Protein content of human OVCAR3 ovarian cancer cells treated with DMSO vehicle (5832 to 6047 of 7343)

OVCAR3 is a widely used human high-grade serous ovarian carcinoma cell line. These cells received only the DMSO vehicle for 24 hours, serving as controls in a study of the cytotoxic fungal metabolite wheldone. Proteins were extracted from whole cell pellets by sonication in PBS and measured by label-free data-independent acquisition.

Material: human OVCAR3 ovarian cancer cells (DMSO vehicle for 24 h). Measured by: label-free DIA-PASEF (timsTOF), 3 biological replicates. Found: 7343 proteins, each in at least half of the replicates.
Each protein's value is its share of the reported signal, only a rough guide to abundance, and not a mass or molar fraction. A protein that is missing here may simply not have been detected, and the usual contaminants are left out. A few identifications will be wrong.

Rab9 effector protein with kelch motifs (RABEPK) [Q7Z6M1]: 12 ppm; Trafficking protein particle complex subunit 10 (TRAPPC10) [P48553]: 12 ppm; Tetratricopeptide repeat protein 39C (TTC39C) [Q8N584]: 12 ppm; Tetratricopeptide repeat protein 27 (TTC27) [Q6P3X3]: 12 ppm; Zinc finger protein 250 (ZNF250) [P15622]: 12 ppm; R3H domain-containing protein 4 (R3HDM4) [Q96D70]: 12 ppm; BCL2/adenovirus E1B 19 kDa protein-interacting protein 3 (BNIP3) [Q12983]: 12 ppm; cAMP-dependent protein kinase type II-beta regulatory subunit (PRKAR2B) [P31323]: 12 ppm; Cyclin-dependent kinase 17 (CDK17) [Q00537]: 12 ppm; Interferon-induced helicase C domain-containing protein 1 (IFIH1) [Q9BYX4]: 12 ppm, found in 2 of 3.
Very-long-chain (3R)-3-hydroxyacyl-CoA dehydratase 1 (HACD1) [B0YJ81]: 12 ppm; GPI ethanolamine phosphate transferase 1 (PIGN) [O95427]: 12 ppm; Cell division cycle 7-related protein kinase (CDC7) [O00311]: 12 ppm; Maestro heat-like repeat-containing protein family member 1 (MROH1) [Q8NDA8]: 12 ppm; Plakophilin-1 (PKP1) [Q13835]: 12 ppm; Mannose-6-phosphate isomerase (MPI) [P34949]: 12 ppm; Peroxiredoxin-like 2C (PRXL2C) [Q7RTV5]: 12 ppm; DDB1- and CUL4-associated factor 5 (DCAF5) [Q96JK2]: 12 ppm; ATP-binding cassette sub-family C member 4 (ABCC4) [O15439]: 12 ppm; RNA-binding protein 41 (RBM41) [Q96IZ5]: 12 ppm.
Peroxisomal membrane protein 4 (PXMP4) [Q9Y6I8]: 12 ppm; Serine/threonine-protein kinase SMG1 (SMG1) [Q96Q15]: 12 ppm; Microtubule-associated protein RP/EB family member 2 (MAPRE2) [Q15555]: 12 ppm; Protein-glutamine gamma-glutamyltransferase 2 (TGM2) [P21980]: 12 ppm; HAUS augmin-like complex subunit 2 (HAUS2) [Q9NVX0]: 12 ppm; Protein RUFY3 (RUFY3) [Q7L099]: 12 ppm; Inhibitor of nuclear factor kappa-B kinase subunit beta (IKBKB) [O14920]: 12 ppm; Probable ATP-dependent RNA helicase DDX60 (DDX60) [Q8IY21]: 12 ppm; Cysteine protease ATG4B (ATG4B) [Q9Y4P1]: 12 ppm; Zinc finger protein 277 (ZNF277) [Q9NRM2]: 12 ppm.
6-phosphofructo-2-kinase/fructose-2,6-bisphosphatase 2 (PFKFB2) [O60825]: 12 ppm; Oxidation resistance protein 1 (OXR1) [Q8N573]: 12 ppm; Caskin-2 (CASKIN2) [Q8WXE0]: 12 ppm; General transcription factor IIH subunit 5 (GTF2H5) [Q6ZYL4]: 12 ppm; Mitogen-activated protein kinase kinase kinase kinase 3 (MAP4K3) [Q8IVH8]: 12 ppm; DNA dC->dU-editing enzyme APOBEC-3B (APOBEC3B) [Q9UH17]: 12 ppm; Metalloreductase STEAP3 (STEAP3) [Q658P3]: 12 ppm; Solute carrier family 2, facilitated glucose transporter member 6 (SLC2A6) [Q9UGQ3]: 12 ppm; Heat shock factor-binding protein 1 (HSBP1) [O75506]: 12 ppm; Sulfotransferase 1A3 (SULT1A3/SULT1A4) [P0DMM9]: 12 ppm.
Trafficking protein particle complex subunit 2 (TRAPPC2/TRAPPC2B) [P0DI81]: 12 ppm; GTP-binding protein 2 (GTPBP2) [Q9BX10]: 12 ppm; Glomulin (GLMN) [Q92990]: 12 ppm; 18S rRNA (guanine-N(7))-methyltransferase (BUD23) [O43709]: 12 ppm; Low-density lipoprotein receptor-related protein 6 (LRP6) [O75581]: 12 ppm; Serine/threonine-protein kinase N1 (PKN1) [Q16512]: 12 ppm; Syndecan-1 (SDC1) [P18827]: 12 ppm; Endothelial protein C receptor (PROCR) [Q9UNN8]: 12 ppm; Holliday junction recognition protein (HJURP) [Q8NCD3]: 12 ppm; Syntaxin-binding protein 5 (STXBP5) [Q5T5C0]: 12 ppm.
Pigment epithelium-derived factor (SERPINF1) [P36955]: 12 ppm; Phosphatidylinositol 4-kinase beta (PI4KB) [Q9UBF8]: 12 ppm; DnaJ homolog subfamily C member 30, mitochondrial (DNAJC30) [Q96LL9]: 12 ppm; Inosine-5'-monophosphate dehydrogenase 1 (IMPDH1) [P20839]: 12 ppm; Serine/threonine-protein kinase 4 (STK4) [Q13043]: 12 ppm; F-box only protein 7 (FBXO7) [Q9Y3I1]: 12 ppm; Protein ARK2N (ARK2N) [Q96B23]: 12 ppm; N-alpha-acetyltransferase 35, NatC auxiliary subunit (NAA35) [Q5VZE5]: 12 ppm; tRNA (guanine-N(7)-)-methyltransferase non-catalytic subunit WDR4 (WDR4) [P57081]: 12 ppm; E3 ISG15--protein ligase HERC5 (HERC5) [Q9UII4]: 12 ppm.
F-actin-uncapping protein LRRC16A (CARMIL1) [Q5VZK9]: 12 ppm; TNF receptor-associated factor 2 (TRAF2) [Q12933]: 12 ppm; HEAT repeat-containing protein 5B (HEATR5B) [Q9P2D3]: 12 ppm; Probable helicase with zinc finger domain (HELZ) [P42694]: 12 ppm; Biotin--protein ligase (HLCS) [P50747]: 12 ppm; DNA-directed RNA polymerase III subunit RPC7 (POLR3G) [O15318]: 12 ppm, found in 2 of 3; Hepatocyte growth factor activator serine protease (HGFAC) [Q04756]: 12 ppm; TBC1 domain family member 10B (TBC1D10B) [Q4KMP7]: 12 ppm; Iron-sulfur cluster assembly 2 homolog, mitochondrial (ISCA2) [Q86U28]: 12 ppm; FHF complex subunit HOOK-interacting protein 1B (FHIP1B) [Q8N612]: 12 ppm.
Type 2 phosphatidylinositol 4,5-bisphosphate 4-phosphatase (PIP4P2) [Q8N4L2]: 12 ppm; Metalloproteinase inhibitor 1 (TIMP1) [P01033]: 12 ppm; Anoctamin-6 (ANO6) [Q4KMQ2]: 12 ppm; HAUS augmin-like complex subunit 3 (HAUS3) [Q68CZ6]: 12 ppm; C2 domain-containing protein 3 (C2CD3) [Q4AC94]: 12 ppm; TBC1 domain family member 25 (TBC1D25) [Q3MII6]: 12 ppm; Chromatin modification-related protein MEAF6 (MEAF6) [Q9HAF1]: 12 ppm; Rab GTPase-binding effector protein 1 (RABEP1) [Q15276]: 12 ppm; EKC/KEOPS complex subunit TPRKB (TPRKB) [Q9Y3C4]: 12 ppm; Pleckstrin homology-like domain family A member 2 (PHLDA2) [Q53GA4]: 12 ppm.
F-box only protein 22 (FBXO22) [Q8NEZ5]: 12 ppm; [F-actin]-monooxygenase MICAL1 (MICAL1) [Q8TDZ2]: 12 ppm; E3 ubiquitin-protein ligase TRIM21 (TRIM21) [P19474]: 12 ppm; Phosphatidylinositol-3,5-bisphosphate 3-phosphatase MTMR2 (MTMR2) [Q13614]: 12 ppm; Sorting nexin-24 (SNX24) [Q9Y343]: 12 ppm; THUMP domain-containing protein 1 (THUMPD1) [Q9NXG2]: 12 ppm; Tafazzin (TAFAZZIN) [Q16635]: 12 ppm; E3 ubiquitin-protein ligase LRSAM1 (LRSAM1) [Q6UWE0]: 12 ppm; Ras GTPase-activating protein nGAP (RASAL2) [Q9UJF2]: 12 ppm; Ankyrin repeat domain-containing protein 11 (ANKRD11) [Q6UB99]: 12 ppm.
Breast cancer anti-estrogen resistance protein 1 (BCAR1) [P56945]: 12 ppm; Forkhead box protein P1 (FOXP1) [Q9H334]: 12 ppm; Ribonuclease H2 subunit C (RNASEH2C) [Q8TDP1]: 12 ppm; Ubiquitin carboxyl-terminal hydrolase 9Y (USP9Y) [O00507]: 12 ppm; PHD finger protein 20 (PHF20) [Q9BVI0]: 12 ppm; Testis-specific Y-encoded-like protein 2 (TSPYL2) [Q9H2G4]: 12 ppm; Kelch-like protein 22 (KLHL22) [Q53GT1]: 12 ppm; Ubiquitin-conjugating enzyme E2 G1 (UBE2G1) [P62253]: 12 ppm; PCNA-associated factor (PCLAF) [Q15004]: 12 ppm; WAS/WASL-interacting protein family member 2 (WIPF2) [Q8TF74]: 12 ppm.
DNA polymerase epsilon subunit 3 (POLE3) [Q9NRF9]: 12 ppm; Protein tweety homolog 3 (TTYH3) [Q9C0H2]: 12 ppm; DNA excision repair protein ERCC-5 (ERCC5) [P28715]: 12 ppm; Ecotropic viral integration site 5 protein homolog (EVI5) [O60447]: 12 ppm; Zinc finger HIT domain-containing protein 1 (ZNHIT1) [O43257]: 12 ppm; Cytosolic Fe-S cluster assembly factor NUBP1 (NUBP1) [P53384]: 12 ppm; Ras GTPase-activating protein 1 (RASA1) [P20936]: 12 ppm; Induced myeloid leukemia cell differentiation protein Mcl-1 (MCL1) [Q07820]: 12 ppm; Voltage-gated potassium channel subunit beta-2 (KCNAB2) [Q13303]: 12 ppm; Serine/threonine-protein kinase 26 (STK26) [Q9P289]: 12 ppm.
Cyclin-dependent kinase 8 (CDK8) [P49336]: 12 ppm; Exportin-6 (XPO6) [Q96QU8]: 12 ppm; Zinc finger protein 581 (ZNF581) [Q9P0T4]: 12 ppm; Ankyrin repeat domain-containing protein 50 (ANKRD50) [Q9ULJ7]: 12 ppm; Epididymis-specific alpha-mannosidase (MAN2B2) [Q9Y2E5]: 12 ppm; Thiopurine S-methyltransferase (TPMT) [P51580]: 12 ppm; UPF0696 protein C11orf68 (C11orf68) [Q9H3H3]: 12 ppm; Ribonucleoprotein PTB-binding 2 (RAVER2) [Q9HCJ3]: 12 ppm; Interferon-induced protein with tetratricopeptide repeats 2 (IFIT2) [P09913]: 12 ppm; Dihydropyrimidinase-related protein 3 (DPYSL3) [Q14195]: 12 ppm, found in 2 of 3.
Deoxycytidylate deaminase (DCTD) [P32321]: 12 ppm; Elongator complex protein 5 (ELP5) [Q8TE02]: 12 ppm; Breast cancer metastasis-suppressor 1 (BRMS1) [Q9HCU9]: 12 ppm; Glycerophosphodiester phosphodiesterase 1 (GDE1) [Q9NZC3]: 12 ppm; AT-rich interactive domain-containing protein 4A (ARID4A) [P29374]: 12 ppm; Probable E3 ubiquitin-protein ligase HERC1 (HERC1) [Q15751]: 12 ppm; Ceramide synthase 5 (CERS5) [Q8N5B7]: 11 ppm; Nucleoside diphosphate phosphatase ENTPD5 (ENTPD5) [O75356]: 11 ppm; Probable splicing factor YJU2B (YJU2B) [P13994]: 11 ppm; Protein unc-119 homolog A (UNC119) [Q13432]: 11 ppm.
Deoxyhypusine synthase (DHPS) [P49366]: 11 ppm; VPS10 domain-containing receptor SorCS2 (SORCS2) [Q96PQ0]: 11 ppm; DENN domain-containing protein 11 (DENND11) [A4D1U4]: 11 ppm; Ras-specific guanine nucleotide-releasing factor RalGPS2 (RALGPS2) [Q86X27]: 11 ppm; Zinc fingers and homeoboxes protein 1 (ZHX1) [Q9UKY1]: 11 ppm; Transmembrane protein 231 (TMEM231) [Q9H6L2]: 11 ppm; TBC1 domain family member 22A (TBC1D22A) [Q8WUA7]: 11 ppm; Complement C4-A (C4A) [P0C0L4]: 11 ppm; PSME3-interacting protein (PSME3IP1) [Q9GZU8]: 11 ppm; Mothers against decapentaplegic homolog 1 (SMAD1) [Q15797]: 11 ppm.
EH domain-binding protein 1-like protein 1 (EHBP1L1) [Q8N3D4]: 11 ppm; ER membrane protein complex subunit 9 (EMC9) [Q9Y3B6]: 11 ppm; Enoyl-CoA hydratase domain-containing protein 3, mitochondrial (ECHDC3) [Q96DC8]: 11 ppm; Zinc finger protein 503 (ZNF503) [Q96F45]: 11 ppm; Cullin-5 (CUL5) [Q93034]: 11 ppm; NADPH-dependent diflavin oxidoreductase 1 (NDOR1) [Q9UHB4]: 11 ppm; Protein NEDD1 (NEDD1) [Q8NHV4]: 11 ppm; Zinc finger protein 292 (ZNF292) [O60281]: 11 ppm; CCR4-NOT transcription complex subunit 2 (CNOT2) [Q9NZN8]: 11 ppm; Syndetin (VPS50) [Q96JG6]: 11 ppm.
Homeobox and leucine zipper protein Homez (HOMEZ) [Q8IX15]: 11 ppm; Constitutive coactivator of peroxisome proliferator-activated receptor gamma (FAM120B) [Q96EK7]: 11 ppm; Glutathione peroxidase 1 (GPX1) [P07203]: 11 ppm; Nucleoside diphosphate kinase homolog 7 (NME7) [Q9Y5B8]: 11 ppm; DnaJ homolog subfamily B member 2 (DNAJB2) [P25686]: 11 ppm; Protein O-glucosyltransferase 2 (POGLUT2) [Q6UW63]: 11 ppm; Stromal membrane-associated protein 2 (SMAP2) [Q8WU79]: 11 ppm; DDB1- and CUL4-associated factor 16 (DCAF16) [Q9NXF7]: 11 ppm; Acetyl-coenzyme A synthetase, cytoplasmic (ACSS2) [Q9NR19]: 11 ppm; Alpha-1,3-mannosyl-glycoprotein 4-beta-N-acetylglucosaminyltransferase B (MGAT4B) [Q9UQ53]: 11 ppm.
Synaptopodin (SYNPO) [Q8N3V7]: 11 ppm; Phospholipase DDHD1 (DDHD1) [Q8NEL9]: 11 ppm; Exocyst complex component 6 (EXOC6) [Q8TAG9]: 11 ppm; Serine/threonine-protein kinase RIO1 (RIOK1) [Q9BRS2]: 11 ppm; Urokinase-type plasminogen activator (PLAU) [P00749]: 11 ppm; Zinc finger protein 668 (ZNF668) [Q96K58]: 11 ppm; Ubiquitin thioesterase OTU1 (YOD1) [Q5VVQ6]: 11 ppm; Transcription termination factor 1, mitochondrial (MTERF1) [Q99551]: 11 ppm; Zinc finger CCHC domain-containing protein 17 (ZCCHC17) [Q9NP64]: 11 ppm; Centrosomal protein of 97 kDa (CEP97) [Q8IW35]: 11 ppm.
Interferon-induced 35 kDa protein (IFI35) [P80217]: 11 ppm; Afadin- and alpha-actinin-binding protein (SSX2IP) [Q9Y2D8]: 11 ppm; Lysosomal cobalamin transporter ABCD4 (ABCD4) [O14678]: 11 ppm; Cytokine receptor-like factor 3 (CRLF3) [Q8IUI8]: 11 ppm; Sodium- and chloride-dependent glycine transporter 1 (SLC6A9) [P48067]: 11 ppm; Protein Njmu-R1 (C17orf75) [Q9HAS0]: 11 ppm; Tumor necrosis factor receptor superfamily member 6 (FAS) [P25445]: 11 ppm; Leucine zipper transcription factor-like protein 1 (LZTFL1) [Q9NQ48]: 11 ppm; Insulin receptor substrate 1 (IRS1) [P35568]: 11 ppm, found in 2 of 3; B box and SPRY domain-containing protein (BSPRY) [Q5W0U4]: 11 ppm.
GPI alpha-1,4-mannosyltransferase I, catalytic subunit (PIGM) [Q9H3S5]: 11 ppm; Sterol regulatory element-binding protein 1 (SREBF1) [P36956]: 11 ppm; Protein phosphatase 1 regulatory subunit 14B (PPP1R14B) [Q96C90]: 11 ppm; Matrix metalloproteinase-14 (MMP14) [P50281]: 11 ppm, found in 2 of 3; Kallikrein-6 (KLK6) [Q92876]: 11 ppm, found in 2 of 3; Ceruloplasmin (CP) [P00450]: 11 ppm; Geranylgeranyl pyrophosphate synthase (GGPS1) [O95749]: 11 ppm; Formin-like protein 3 (FMNL3) [Q8IVF7]: 11 ppm; NAD-dependent protein deacetylase sirtuin-1 (SIRT1) [Q96EB6]: 11 ppm; Pleckstrin homology domain-containing family A member 6 (PLEKHA6) [Q9Y2H5]: 11 ppm.
Phospholipid phosphatase 2 (PLPP2) [O43688]: 11 ppm; Protein YIPF2 (YIPF2) [Q9BWQ6]: 11 ppm; Cytoplasmic FMR1-interacting protein 2 (CYFIP2) [Q96F07]: 11 ppm; Pleckstrin homology domain-containing family F member 2 (PLEKHF2) [Q9H8W4]: 11 ppm; NEDD8 ultimate buster 1 (NUB1) [Q9Y5A7]: 11 ppm; BMP-2-inducible protein kinase (BMP2K) [Q9NSY1]: 11 ppm; Protein LZIC (LZIC) [Q8WZA0]: 11 ppm; CAAX prenyl protease 2 (RCE1) [Q9Y256]: 11 ppm; Protein PRR14L (PRR14L) [Q5THK1]: 11 ppm; Cystine/glutamate transporter (SLC7A11) [Q9UPY5]: 11 ppm.
Guanine deaminase (GDA) [Q9Y2T3]: 11 ppm; Fizzy-related protein homolog (FZR1) [Q9UM11]: 11 ppm; Metalloreductase STEAP2 (STEAP2) [Q8NFT2]: 11 ppm; Centromere protein M (CENPM) [Q9NSP4]: 11 ppm; Ubiquitin carboxyl-terminal hydrolase 30 (USP30) [Q70CQ3]: 11 ppm; Terminal uridylyltransferase 7 (TUT7) [Q5VYS8]: 11 ppm; UL16-binding protein 3 (ULBP3) [Q9BZM4]: 11 ppm; Tether containing UBX domain for GLUT4 (ASPSCR1) [Q9BZE9]: 11 ppm; FERM, ARHGEF and pleckstrin domain-containing protein 2 (FARP2) [O94887]: 11 ppm; Centrosome-associated protein 350 (CEP350) [Q5VT06]: 11 ppm.
Protein furry homolog-like (FRYL) [O94915]: 11 ppm; Bridge-like lipid transfer protein family member 3B (BLTP3B) [A0JNW5]: 11 ppm; Solute carrier family 35 member F2 (SLC35F2) [Q8IXU6]: 11 ppm; Histone chaperone ASF1B (ASF1B) [Q9NVP2]: 11 ppm; Methyl-CpG-binding domain protein 4 (MBD4) [O95243]: 11 ppm; BTB/POZ domain-containing adapter for CUL3-mediated RhoA degradation protein 3 (KCTD10) [Q9H3F6]: 11 ppm.